== Proteins of extruded germlines from day-3 adult Caenorhabditis elegans fed empty-vector RNAi (1 to 360 of 721) ==

Gonads were pushed out of synchronized adult hermaphrodites at day 3 of adulthood and analysed as whole lysates. These worms were fed bacteria carrying an empty RNAi vector, the control for a study in which knockdown of the Y-box RNA-binding protein CEY-3 causes the germ-granule protein PGL-1 to aggregate in germ cells.

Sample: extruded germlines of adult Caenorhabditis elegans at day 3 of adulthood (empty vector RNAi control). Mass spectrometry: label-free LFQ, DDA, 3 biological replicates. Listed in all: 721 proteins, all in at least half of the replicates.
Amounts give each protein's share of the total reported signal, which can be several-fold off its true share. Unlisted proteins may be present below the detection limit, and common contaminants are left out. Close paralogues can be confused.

vit-3, Vitellogenin-3 [Q9N4J2] — 130000 ppm
vit-6, Vitellogenin-6 [P18948] — 92000 ppm
vit-2, Vitellogenin-2 [P05690] — 89000 ppm
eef-1A.1, Elongation factor 1-alpha [P53013] — 15000 ppm
vit-4, Vitellogenin-4 [P18947] — 14000 ppm
vit-5, Vitellogenin-5 [P06125] — 14000 ppm
eef-2, Elongation factor 2 [P29691] — 12000 ppm
hsp-1, Heat shock protein hsp-1 [P09446] — 12000 ppm
hsp-90, Heat shock protein 90 [Q18688] — 12000 ppm
atp-1, ATP synthase subunit alpha, mitochondrial [Q9XXK1] — 10000 ppm
rps-2, Small ribosomal subunit protein uS5 [P51403] — 9500 ppm
act-4/act-3/act-1, Actin-4 [P10986] — 9000 ppm
atp-2, ATP synthase subunit beta, mitochondrial [P46561] — 7200 ppm
ant-1.1, Adenine Nucleotide Translocator [O45865] — 7100 ppm
rpl-7A, Large ribosomal subunit protein eL8 [Q966C6] — 7000 ppm
rps-4, Small ribosomal subunit protein eS4 [Q9N3X2] — 6800 ppm
rps-3, Small ribosomal subunit protein uS3 [P48152] — 6700 ppm
rps-3A, Small ribosomal subunit protein eS1 [P48154] — 6700 ppm
eef-1G, Probable elongation factor 1-gamma [P54412] — 6600 ppm
rplp-0, Large ribosomal subunit protein uL10 [Q93572] — 6500 ppm
rpl-4, Large ribosomal subunit protein uL4 [O02056] — 6500 ppm
far-2, Fatty-acid and retinol-binding protein 2 [P34383] — 6400 ppm
rpl-3, Large ribosomal subunit protein uL3 [P50880] — 6400 ppm
cey-2, C. Elegans Y-box [P91306] — 6100 ppm
sip-1, Stress-induced protein 1 [Q20363] — 5800 ppm
vdac-1, Probable voltage-dependent anion-selective channel [Q21752] — 5600 ppm
rpl-14, Ribosomal Protein, Large subunit [Q9XVE9] — 5600 ppm
rpl-28, Large ribosomal subunit protein eL28 [Q21930] — 5500 ppm
ahcy-1, Adenosylhomocysteinase [P27604] — 5400 ppm
rpl-5, Large ribosomal subunit protein uL18 [P49405] — 5300 ppm
car-1, Protein LSM14 homolog car-1 [Q9XW17] — 5100 ppm
par-5, 14-3-3-like protein 1 [P41932] — 4800 ppm
rpl-21, Large ribosomal subunit protein eL21 [P34334] — 4600 ppm
rpl-7, Large ribosomal subunit protein uL30 [O01802] — 4600 ppm
rpl-18, Large ribosomal subunit protein eL18 [O45946] — 4600 ppm
hsp-60, Chaperonin homolog Hsp-60, mitochondrial [P50140] — 4400 ppm
cyn-7, Peptidyl-prolyl cis-trans isomerase 7 [P52015] — 4400 ppm
rps-0, Small ribosomal subunit protein uS2 [P46769] — 4300 ppm
rps-8, Small ribosomal subunit protein eS8 [P48156] — 4300 ppm
rps-18, Ribosomal Protein, Small subunit [O18240] — 4200 ppm
rpl-13A, Large ribosomal subunit protein uL13 [Q27389] — 4200 ppm
rpl-17, Large ribosomal subunit protein uL22 [Q9BL19] — 4100 ppm
vig-1, VIG (Drosophila Vasa Intronic Gene) ortholog [H2KYR1] — 4000 ppm
rps-7, Small ribosomal subunit protein eS7 [Q23312] — 3700 ppm
rack-1, Small ribosomal subunit protein RACK1 [Q21215] — 3600 ppm
hsp-6, Heat shock protein hsp-6 [P11141] — 3600 ppm
rps-16, Small ribosomal subunit protein uS9 [Q22054] — 3500 ppm
rpl-13, Large ribosomal subunit protein eL13 [P91128] — 3500 ppm
cey-3, C. Elegans Y-box [P91398] — 3500 ppm
pdi-3, Protein disulfide-isomerase [G5ED07] — 3400 ppm
cgh-1, ATP-dependent RNA helicase cgh-1 [Q95YF3] — 3400 ppm
rplp-2.1, Large ribosomal subunit protein P2 [O01504] — 3300 ppm
rpl-10L, Large ribosomal subunit protein uL16 [Q09533] — 3300 ppm
rps-14, Small ribosomal subunit protein uS11 [P48150] — 3200 ppm
rplp-1, Large ribosomal subunit protein P1 [P91913] — 3200 ppm
eef-1B.2, Probable elongation factor 1-beta/1-delta 2 [Q9U2H9] — 3200 ppm
rpl-8, Large ribosomal subunit protein uL2 [Q9XVF7] — 3200 ppm
rpl-6, Large ribosomal subunit protein eL6 [P47991] — 3100 ppm
lea-1, Plant Late Embryo Abundant (LEA) related [H2FLK8] — 3100 ppm
gpd-1/gpd-4, Glyceraldehyde-3-phosphate dehydrogenase 1 [P04970] — 3000 ppm
rps-9, Small ribosomal subunit protein uS4 [Q20228] — 3000 ppm
rpl-23, Large ribosomal subunit protein uL14 [P48158] — 2800 ppm
rpl-26, Large ribosomal subunit protein uL24 [Q19869] — 2800 ppm
rpl-23A.2, Large ribosomal subunit protein uL23B [Q20647] — 2800 ppm
pab-1, Polyadenylate-binding protein [Q9U302] — 2800 ppm
F46H5.3, Probable arginine kinase F46H5.3 [Q10454] — 2800 ppm
rps-15, Small ribosomal subunit protein uS19 [Q9XVP0] — 2700 ppm
rpl-24, Large ribosomal subunit protein eL24 [O01868] — 2700 ppm
rps-17, Small ribosomal subunit protein eS17 [O01692] — 2700 ppm
vit-1, Vitellogenin-1 [P55155] — 2600 ppm
rpl-22, Large ribosomal subunit protein eL22 [P52819] — 2600 ppm
his-11/his-4, Histone H2B 1 [P04255] — 2600 ppm
pdi-1, Protein disulfide-isomerase 1 [Q17967] — 2600 ppm
rpl-11.1, Large ribosomal subunit protein uL5A [Q94300] — 2500 ppm
rpl-32, Ribosomal Protein, Large subunit [Q22716] — 2500 ppm
enol-1, Enolase [Q27527] — 2500 ppm
tkt-1, TransKeTolase homolog [O17759] — 2500 ppm
mdh-2, Malate dehydrogenase, mitochondrial [O02640] — 2400 ppm
rpl-34, Ribosomal Protein, Large subunit [A3QMC5] — 2400 ppm
rpl-35A, Large ribosomal subunit protein eL33 [P49180] — 2400 ppm
CELE_Y69A2AR.18, F-ATPase gamma subunit [Q95XJ0] — 2400 ppm
lmn-1, Lamin-1 [Q21443] — 2400 ppm
F01G4.6, Phosphate carrier protein, mitochondrial [P40614] — 2300 ppm
rpl-12, Large ribosomal subunit protein uL11 [P61866] — 2300 ppm
rps-20, Ribosomal Protein, Small subunit [Q8WQA8] — 2300 ppm
aldo-2, Fructose-bisphosphate aldolase 2 [P46563] — 2200 ppm
phb-1, Mitochondrial prohibitin complex protein 1 [Q9BKU4] — 2200 ppm
ubq-2/ubq-1, Ubiquitin-ribosomal protein eL40 fusion protein [P49632] — 2200 ppm
rps-13, Small ribosomal subunit protein uS15 [P51404] — 2200 ppm
rpl-36, Large ribosomal subunit protein eL36 [P49181] — 2100 ppm
rps-10, Ribosomal Protein, Small subunit [O01869] — 2100 ppm
rps-6, Small ribosomal subunit protein eS6 [Q9NEN6] — 2100 ppm
rps-22, Ribosomal Protein, Small subunit [O17218] — 2000 ppm
ucr-1, Cytochrome b-c1 complex subunit 1, mitochondrial [P98080] — 2000 ppm
rpl-9, Large ribosomal subunit protein uL6 [Q95Y90] — 2000 ppm
fln-1, FiLamiN (Actin binding protein) homolog [D0IMZ5] — 2000 ppm
atp-3, ATP synthase subunit [P91283] — 2000 ppm
ndk-1, Nucleoside diphosphate kinase [Q93576] — 1900 ppm
far-1, Fatty-acid and retinol-binding protein 1 [P34382] — 1900 ppm
asb-1, ATP synthase F(0) complex subunit B1, mitochondrial [Q20053] — 1900 ppm
his-1, Histone H4 [P62784] — 1900 ppm
rpl-35, Large ribosomal subunit protein uL29 [P34662] — 1900 ppm
icd-1, Transcription factor BTF3 homolog [Q18885] — 1900 ppm
atp-4, ATP synthase subunit [O16517] — 1900 ppm
tbb-2, Tubulin beta-2 chain [P52275] — 1900 ppm
CELE_R09B3.3, RRM domain-containing protein [O45713] — 1900 ppm
prdx-2, Peroxiredoxin prdx-2 [A0A0K3AUJ9] — 1800 ppm
rpl-19, Large ribosomal subunit protein eL19 [O02639] — 1800 ppm
pdi-2, Protein disulfide-isomerase 2 [Q17770] — 1800 ppm
rpl-10a, Large ribosomal subunit protein uL1 [Q9N4I4] — 1800 ppm
cey-4, C. Elegans Y-box [G5EDV3] — 1700 ppm
rpl-18A, Large ribosomal subunit protein eL20 [O44480] — 1700 ppm
rpl-30, Ribosomal Protein, Large subunit [Q9XWS4] — 1700 ppm
rps-26, Small ribosomal subunit protein eS26 [O45499] — 1700 ppm
CELE_Y37E3.8, Large ribosomal subunit protein uL15 [Q9BKU5] — 1700 ppm
atp-5, ATP synthase subunit [Q17763] — 1700 ppm
rps-11, Ribosomal Protein, Small subunit [Q20206] — 1700 ppm
dkc-1, Putative H/ACA ribonucleoprotein complex subunit 4 [O17919] — 1700 ppm
nol-5, NucleOLar protein [O45012] — 1700 ppm
lec-1, Galectin [O45904] — 1600 ppm
rps-25, Small ribosomal subunit protein eS25 [P52821] — 1600 ppm
gdh-1, Glutamate dehydrogenase [Q23621] — 1600 ppm
CELE_W08E12.7, Peptidase M24 domain-containing protein [Q9N5B3] — 1600 ppm
mdh-1, Malate dehydrogenase, cytoplasmic [Q9UAV5] — 1600 ppm
fib-1, rRNA 2'-O-methyltransferase fibrillarin [Q22053] — 1600 ppm
rps-23, Small ribosomal subunit protein uS12 [Q19877] — 1600 ppm
ran-1, GTP-binding nuclear protein ran-1 [O17915] — 1500 ppm
nol-56, Nucleolar protein 56 [Q21276] — 1500 ppm
nap-1, Nucleosome Assembly Protein [Q19007] — 1500 ppm
tct-1, Translationally-controlled tumor protein homolog [Q93573] — 1500 ppm
mai-2, ATPase inhibitor mai-2, mitochondrial [O44441] — 1500 ppm
iff-1, Eukaryotic translation initiation factor 5A-1 [P34563] — 1500 ppm
egl-45, Eukaryotic translation initiation factor 3 subunit A [P34339] — 1500 ppm
pyk-1, Pyruvate kinase [Q3S1I8] — 1500 ppm
hsp-110, Heat shock protein 110 [Q05036] — 1500 ppm
cpl-1, Cathepsin L-like [O45734] — 1400 ppm
tcc-1, Transmembrane and Coiled-Coil protein [Q9GRZ9] — 1400 ppm
rps-5, Small ribosomal subunit protein uS7 [P49041] — 1400 ppm
CELE_T22F3.3, Alpha-1,4 glucan phosphorylase [Q86NC1] — 1400 ppm
cct-8, T-complex protein 1 subunit theta [Q9N358] — 1400 ppm
phb-2, Mitochondrial prohibitin complex protein 2 [P50093] — 1400 ppm
plp-1, Transcriptional activator plp-1 [Q94230] — 1400 ppm
tba-1, Tubulin alpha chain [O18688] — 1400 ppm
tufm-1, Elongation factor Tu homologue [G5ECM6] — 1300 ppm
lbp-2, Fatty acid-binding protein homolog 2 [Q20224] — 1300 ppm
rpl-15, Large ribosomal subunit protein eL15 [P91374] — 1300 ppm
F37C4.5, Protein F37C4.5 [O44400] — 1300 ppm
rps-24, Ribosomal Protein, Small subunit [Q1XFY9] — 1300 ppm
rpl-37A, Large ribosomal subunit protein eL43 [Q9U2A8] — 1300 ppm
tsn-1, Tudor Staphylococcal Nuclease homolog [Q19328] — 1300 ppm
CELE_Y18D10A.11, Dynein regulatory complex subunit 4 [Q9XW20] — 1300 ppm
cct-2, T-complex protein 1 subunit beta [P47207] — 1300 ppm
cpn-1, CPN-1 [G5EFB5] — 1200 ppm
fkb-6, Peptidylprolyl isomerase [O45418] — 1200 ppm
cct-5, T-complex protein 1 subunit epsilon [P47209] — 1200 ppm
rps-19, Small ribosomal subunit protein eS19 [O18650] — 1200 ppm
his-3, Histone H2A [P09588] — 1200 ppm
vgln-1, ViGiLN homolog [Q17832] — 1200 ppm
lbp-9, Fatty acid-binding protein homolog 9 [Q965W1] — 1200 ppm
inf-1, Eukaryotic initiation factor 4A [P27639] — 1200 ppm
rps-28, Small ribosomal subunit protein eS28 [Q95Y04] — 1200 ppm
icd-2, Nascent polypeptide-associated complex subunit alpha [Q86S66] — 1200 ppm
rps-27, Small ribosomal subunit protein eS27 [Q9TXP0] — 1200 ppm
F58F12.1, ATP synthase subunit delta, mitochondrial [Q09544] — 1200 ppm
rpl-27, Large ribosomal subunit protein eL27 [P91914] — 1200 ppm
uba-1, UBA (Human ubiquitin) related [C1P636] — 1200 ppm
gtbp-1, Ras GTPase-activating protein-binding protein gtbp-1 [Q21351] — 1200 ppm
aco-2, Probable aconitate hydratase, mitochondrial [P34455] — 1200 ppm
C44E4.4, Lupus La protein [O01806] — 1100 ppm
ZC434.8, Probable arginine kinase ZC434.8 [Q27535] — 1100 ppm
nex-1, Annexin [G5EEA8] — 1100 ppm
cct-3, T-complex protein 1 subunit gamma [Q9N4J8] — 1100 ppm
lec-6, Galectin [Q9N384] — 1100 ppm
lev-11, Tropomyosin isoforms a/b/d/f [Q22866] — 1100 ppm
acs-4, Fatty Acid CoA Synthetase family [Q20121] — 1000 ppm
cct-4, T-complex protein 1 subunit delta [P47208] — 1000 ppm
unc-54, Myosin-4 [P02566] — 1000 ppm
hsp-3, Heat shock 70 kDa protein C [P27420] — 1000 ppm
ech-1.2, Enoyl-CoA Hydratase [Q9BIC3] — 980 ppm
nucl-1, Nucleolin homolog 1 [O45181] — 970 ppm
rps-21, Small ribosomal subunit protein eS21 [P49197] — 950 ppm
crt-1, Calreticulin [P27798] — 940 ppm
eif-3.C, Eukaryotic translation initiation factor 3 subunit C [O02328] — 940 ppm
alh-1, ALdehyde deHydrogenase [Q20780] — 940 ppm
eat-6, Sodium/potassium-transporting ATPase subunit alpha [P90735] — 930 ppm
cyc-2.1, Cytochrome c 2.1 [P19974] — 920 ppm
glp-4, Valine--tRNA ligase [Q9U1Q4] — 920 ppm
vbh-1, Vasa-and Belle-like Helicase [Q95XY1] — 910 ppm
rpl-31, Large ribosomal subunit protein eL31 [Q9U332] — 910 ppm
perm-4, PERMeable eggshell [O44144] — 900 ppm
mel-32, Serine hydroxymethyltransferase [P50432] — 900 ppm
pas-1, Proteasome subunit alpha type-6 [O17586] — 890 ppm
ears-1, Glutamyl(E) Amino-acyl tRNA Synthetase [Q23315] — 880 ppm
cdc-48.1, Transitional endoplasmic reticulum ATPase homolog 1 [P54811] — 880 ppm
pfn-1, Profilin-1 [Q9XW16] — 880 ppm
ule-5, Uterine Lumin Expressed/locailized [Q9XWT3] — 870 ppm
CELE_Y22D7AL.10, 10 kDa heat shock protein, mitochondrial [Q965Q1] — 860 ppm
fasn-1, Fatty Acid SyNthase [P91871] — 860 ppm
cct-1, T-complex protein 1 subunit alpha [P41988] — 860 ppm
ctsa-1.1, Serine carboxypeptidase ctsa-1.1 [P52717] — 830 ppm
nmy-2, Non-muscle MYosin [G5EBY3] — 830 ppm
sdha-2, Succinate dehydrogenase [ubiquinone] flavoprotein subunit, mitochondrial [O44954] — 820 ppm
hpo-18, ATP synthase subunit epsilon, mitochondrial [O16298] — 810 ppm
pas-5, Proteasome subunit alpha type-5 [Q95008] — 810 ppm
pam-1, Puromycin-sensitive aminopeptidase [Q4TT88] — 810 ppm
cpr-6, Cathepsin B-like cysteine proteinase 6 [P43510] — 790 ppm
cct-6, T-complex protein 1 subunit zeta [P46550] — 790 ppm
ola-1, Obg-like ATPase 1 [P91917] — 790 ppm
lbp-6, Fatty acid-binding protein homolog 6 [O01812] — 780 ppm
qars-1, Probable glutamine--tRNA ligase [O62431] — 770 ppm
pgl-1, Guanyl-specific ribonuclease pgl-1 [Q9TZQ3] — 770 ppm
pgk-1, Probable phosphoglycerate kinase [P91427] — 760 ppm
hip-1, Hsp-70 Interacting Protein homolog [G5EE04] — 750 ppm
sams-1, Probable S-adenosylmethionine synthase 1 [O17680] — 750 ppm
pck-2, Phosphoenolypyruvate CarboxyKinase [O02286] — 740 ppm
npp-9, Nuclear Pore complex Protein [Q21021] — 740 ppm
rpn-2, 26S proteasome non-ATPase regulatory subunit 1 [Q18115] — 720 ppm
asg-1, Probable ATP synthase subunit g 1, mitochondrial [P90921] — 720 ppm
csr-1, Chromosome-Segregation and RNAi deficient [Q27GU1] — 710 ppm
rpn-5, Proteasome Regulatory Particle, Non-ATPase-like [Q19324] — 710 ppm
mbf-1, MBF (Multiprotein bridging factor) transcriptional coactivator [Q9XTV4] — 710 ppm
perm-2, PERMeable eggshell [O44145] — 710 ppm
rps-12, Small ribosomal subunit protein eS12 [P49196] — 700 ppm
rpn-1, Proteasome Regulatory Particle, Non-ATPase-like [Q9GZH5] — 690 ppm
kars-1, Lysine--tRNA ligase [Q22099] — 680 ppm
rla-2, Ribosomal protein, Large subunit, Acidic (P1) [Q9U1X9] — 670 ppm
cts-1, Probable citrate synthase, mitochondrial [P34575] — 670 ppm
pyp-1, Inorganic pyrophosphatase 1 [Q18680] — 670 ppm
wago-1, Argonaute protein wago-1 [Q21770] — 670 ppm
plin-1, Perilipin-1 homolog [A8WHP8] — 660 ppm
F27D4.1, Probable electron transfer flavoprotein subunit alpha, mitochondrial [Q93615] — 650 ppm
glh-1, ATP-dependent RNA helicase glh-1 [P34689] — 650 ppm
pdha-1, Probable pyruvate dehydrogenase E1 component subunit alpha, mitochondrial [P52899] — 640 ppm
cyc-1, CYtochrome C [Q18853] — 640 ppm
hsp-4, Endoplasmic reticulum chaperone BiP homolog [P20163] — 630 ppm
pud-2.1, Protein Up-regulated in Daf-2(Gf) [G5EBF3] — 610 ppm
asp-4, Aspartic protease 4 [Q21966] — 610 ppm
dlat-1, Dihydrolipoyllysine-residue acetyltransferase component of pyruvate dehydrogenase complex, mitochondrial [Q19749] — 610 ppm
ribo-1, Dolichyl-diphosphooligosaccharide--protein glycosyltransferase subunit 1 [Q9GZH4] — 610 ppm
CELE_R04F11.2, ATP synthase F(0) complex subunit e, mitochondrial [Q21732] — 600 ppm
eif-3.B, Eukaryotic translation initiation factor 3 subunit B [Q9XWI6] — 600 ppm
ifet-1, Translational repressor ifet-1 [Q20898] — 590 ppm
acer-1, ACEtyl-CoA Regulator [Q18599] — 590 ppm
trap-4, TRanslocon-Associated Protein [Q9U238] — 580 ppm
ril-1, RNAi-Induced Longevity [O17694] — 560 ppm
pas-7, Proteasome subunit alpha type-3 [Q09583] — 560 ppm
mars-1, Methionine--tRNA ligase, cytoplasmic [Q20970] — 560 ppm
rpl-37.2, Large ribosomal subunit protein eL37 [P49622] — 550 ppm
tars-1, Threonine--tRNA ligase, cytoplasmic [P52709] — 550 ppm
isp-1, Cytochrome b-c1 complex subunit Rieske, mitochondrial [O44512] — 550 ppm
ftt-2, 14-3-3-like protein 2 [Q20655] — 550 ppm
ret-1, Reticulon-like protein [B5U8N2] — 550 ppm
nasp-2, NASP (Human Nuclear Autoantigenic Sperm Protein) homolog [O17687] — 540 ppm
laf-1, ATP-dependent RNA helicase laf-1 [D0PV95] — 540 ppm
chc-1, Probable clathrin heavy chain 1 [P34574] — 540 ppm
nuo-5, NADH Ubiquinone Oxidoreductase [Q9N4Y8] — 540 ppm
idh-1, Isocitrate dehydrogenase [Q21032] — 530 ppm
cct-7, Chaperonin Containing TCP-1 [Q9TZS5] — 520 ppm
pas-3, Proteasome subunit alpha type-4 [Q9N599] — 520 ppm
anc-1, Nuclear anchorage protein 1 [Q9N4M4] — 520 ppm
clu-1, Clustered mitochondria protein homolog [P34466] — 520 ppm
rpl-36A, Large ribosomal subunit protein eL42 [P48166] — 510 ppm, detected in 2 of 3
iars-1, Isoleucine--tRNA ligase, cytoplasmic [Q21926] — 510 ppm
CELE_D1054.10, DUF1525 domain-containing protein [Q18943] — 510 ppm
CELE_F44E5.1, ATP synthase subunit e, mitochondrial [Q9XU97] — 500 ppm
prdx-3, Probable peroxiredoxin prdx-3 [Q21824] — 500 ppm
rpn-3, 26S proteasome non-ATPase regulatory subunit 3 [Q04908] — 500 ppm
lars-1, Leucine--tRNA ligase [Q09996] — 500 ppm
cyn-3, Peptidyl-prolyl cis-trans isomerase 3 [P52011] — 500 ppm
pas-6, Proteasome subunit alpha type-1 [O44156] — 490 ppm
dld-1, Dihydrolipoyl dehydrogenase, mitochondrial [O17953] — 480 ppm
acaa-2, ACetyl-CoA Acyltransferase 2 homolog [O45552] — 480 ppm
CELE_Y37E3.17, Dimethylglycine dehydrogenase, mitochondrial [H2L0N9] — 480 ppm
gpd-3/gpd-2, Glyceraldehyde-3-phosphate dehydrogenase 3 [P17330] — 480 ppm
aars-2, Alanine--tRNA ligase, cytoplasmic [O01541] — 480 ppm
sqd-1, Homologous to Drosophila SQD (Squid) protein [Q8MXR6] — 470 ppm
rpn-6.1, Probable 26S proteasome regulatory subunit rpn-6.1 [Q20938] — 470 ppm
vha-13, V-type proton ATPase catalytic subunit A [Q9XW92] — 470 ppm
unc-15, Paramyosin [P10567] — 470 ppm
enpl-1, Endoplasmin homolog [Q22235] — 470 ppm
imb-3, IMportin Beta family [Q9N5V3] — 460 ppm
CELE_Y71F9AL.9, CUE domain-containing protein [Q9N4I3] — 460 ppm
sca-1, Calcium-transporting ATPase [Q9XU13] — 460 ppm
dars-1, Aspartate--tRNA ligase, cytoplasmic [Q03577] — 460 ppm
pas-4, Proteasome subunit alpha type-7 [Q95005] — 460 ppm
prmt-1, Protein arginine N-methyltransferase 1 [Q9U2X0] — 460 ppm
alh-9, Putative aldehyde dehydrogenase family 7 member A1 homolog [P46562] — 450 ppm
let-754, Adenylate kinase [P34346] — 450 ppm
fkb-2, Peptidylprolyl isomerase [Q9U2Q8] — 450 ppm
puf-5, Pumilio domain-containing protein 5 [Q20757] — 450 ppm
pqn-59, Prion-like (glutamine/asparagine-rich) domain bearing protein pqn-59 [O61708] — 450 ppm
mtch-1, MiTochondrial Carrier Homolog [H2KYJ5] — 440 ppm
gsr-1, Glutathione reductase, mitochondrial [Q93379] — 440 ppm
hrp-2, HnRNP A1 homolog [Q9NLD1] — 440 ppm
sec-61, Yeast SEC homolog [G3MU88] — 430 ppm
tpi-1, Triosephosphate isomerase [Q10657] — 430 ppm
pmt-2, Phosphoethanolamine N-methyltransferase 2 [Q22993] — 420 ppm
cif-1, COP9/Signalosome and eIF3 complex-shared subunit 1 [Q94261] — 420 ppm
sgt-1, Small Glutamine-rich Tetratrico repeat protein [Q21746] — 420 ppm
CELE_ZC373.2, Secreted protein [Q23258] — 420 ppm
sucg-1, Succinate--CoA ligase [GDP-forming] subunit beta, mitochondrial [P53589] — 420 ppm
rpt-1, 26S proteasome regulatory subunit 7 [Q18787] — 410 ppm
dct-16, DAF-16/FOXO Controlled, germline Tumor affecting [Q9XX57] — 410 ppm
CELE_F21D5.1, Phosphoacetylglucosamine mutase [Q19680] — 410 ppm
pbs-3, Proteasome subunit beta type-3 [Q23237] — 410 ppm
F37H8.5, GILT-like protein F37H8.5 [O17861] — 410 ppm
tbb-1, Tubulin beta chain [O17921] — 400 ppm
CELE_F29B9.11, Cytochrome c oxidase polypeptide VIIc [Q9GYI1] — 400 ppm
snr-3, Probable small nuclear ribonucleoprotein Sm D1 [Q10013] — 400 ppm
idha-1, Probable isocitrate dehydrogenase [NAD] subunit alpha, mitochondrial [Q93714] — 400 ppm
ule-3, Uterine Lumin Expressed/locailized [Q18947] — 400 ppm, detected in 2 of 3
pgl-3, Guanyl-specific ribonuclease pgl-3 [G5EBV6] — 390 ppm
lec-5, Galectin [G5EFI4] — 390 ppm
vha-12, V-type proton ATPase subunit B 1 [Q19626] — 390 ppm
gfat-2, Glutamine-Fructose 6-phosphate AminoTransferase homolog [Q19699] — 380 ppm
paa-1, Probable serine/threonine-protein phosphatase PP2A regulatory subunit [Q09543] — 380 ppm
ostb-1, Dolichyl-diphosphooligosaccharide--protein glycosyltransferase 48 kDa subunit [P45971] — 380 ppm
C07D8.6, NADP-dependent oxidoreductase domain-containing protein [P91020] — 380 ppm
sod-2/sod-3, Superoxide dismutase [Mn] 1, mitochondrial [P31161] — 380 ppm
rpn-9, Proteasome Regulatory Particle, Non-ATPase-like [Q22253] — 370 ppm
hrpk-1, Heterogeneous nuclear ribonucleoprotein K homolog [P91277] — 370 ppm
rpt-3, Probable 26S proteasome regulatory subunit 6B [P46502] — 370 ppm
rpt-6, 26S proteasome regulatory subunit 8 [Q9XTT9] — 370 ppm
sti-1, Stress-induced-phosphoprotein 1 [O16259] — 370 ppm
C28H8.3, Uncharacterized helicase C28H8.3 [Q09475] — 370 ppm
cox-5A, Cytochrome c oxidase subunit 5A, mitochondrial [P55954] — 360 ppm
tomm-20, Mitochondrial import receptor subunit TOM20 homolog [Q19766] — 360 ppm
eif-3.L, Eukaryotic translation initiation factor 3 subunit L [Q95QW0] — 350 ppm
ifg-1, Initiation Factor 4G (eIF4G) family [B5BM23] — 350 ppm
eef-1B.1, Probable elongation factor 1-beta/1-delta 1 [P34460] — 350 ppm, detected in 2 of 3
cpn-3, Calponin-homology (CH) domain-containing protein [O01542] — 350 ppm, detected in 2 of 3
ima-2, Importin subunit alpha-2 [P91276] — 340 ppm
acdh-12, Acyl CoA DeHydrogenase [Q19057] — 340 ppm
cht-3, Chitinase-like protein C25A8.4 [Q18143] — 340 ppm
gpi-1, Glucose-6-phosphate isomerase [Q9U1Q2] — 340 ppm
ddx-17, DEAD boX helicase homolog [Q9XUW5] — 340 ppm
gcn-1, GCN (Yeast General Control Nondrepressible) homolog [B3CJ34] — 340 ppm
C35B1.5, Thioredoxin domain-containing protein [O45060] — 330 ppm
CELE_Y62H9A.5, Conserved secreted protein [Q9XWS6] — 330 ppm
abcf-2, ABC transporter, class F [G5EFG4] — 320 ppm
rpn-11, 26S proteasome non-ATPase regulatory subunit 14 [O76577] — 320 ppm
pbs-7, Proteasome subunit beta [P90868] — 320 ppm
F53E2.2, Actin-depolymerizing factor 1, isoforms a/b [Q07750] — 320 ppm
eif-3.H, Eukaryotic translation initiation factor 3 subunit H [O01974] — 320 ppm
ucr-2.3, Ubiquinol-Cytochrome c oxidoReductase complex [Q9TZ33] — 320 ppm, detected in 2 of 3
CELE_R05H5.3, protein-disulfide reductase [Q21763] — 310 ppm
rpt-4, Probable 26S proteasome regulatory subunit 10B [O17071] — 310 ppm
pars-1, Prolyl Amino-acyl tRNA Synthetase [Q22620] — 310 ppm
ima-3, Importin subunit alpha-3 [Q19969] — 310 ppm
pbs-2, Proteasome subunit beta type [O62102] — 310 ppm
snu-13, Small nuclear ribonucleoprotein associated homolog 13 [Q21568] — 310 ppm
gld-1, Female germline-specific tumor suppressor gld-1 [Q17339] — 300 ppm
C44B7.5, Uncharacterized protein C44B7.5 [Q18594] — 300 ppm
CELE_T08H10.1, NADP-dependent oxidoreductase domain-containing protein [Q22352] — 300 ppm, detected in 2 of 3
CELE_F48E3.4, Peptidase S1 domain-containing protein [Q9GPA1] — 300 ppm
glh-4, ATP-dependent RNA helicase glh-4 [O76743] — 300 ppm
hmg-12, High mobility group protein hmg-12 [G5EDQ2] — 300 ppm
alh-8, Probable methylmalonate-semialdehyde/malonate-semialdehyde dehydrogenase [acylating], mitochondrial [P52713] — 300 ppm
rab-1, RAB family [Q9UAQ6] — 300 ppm
baf-1, Barrier-to-autointegration factor 1 [Q03565] — 290 ppm

Vitellogenins lead the list; these yolk proteins are made in the intestine and taken up by growing oocytes, so their abundance reflects oocytes in the dissected gonad rather than germline synthesis. Beyond the translation machinery and chaperones, germline RNA-binding proteins such as the Y-box proteins CEY-2 and CEY-3, the P-granule and RNP components CAR-1 and CGH-1, and VIG-1 rank among the more abundant proteins.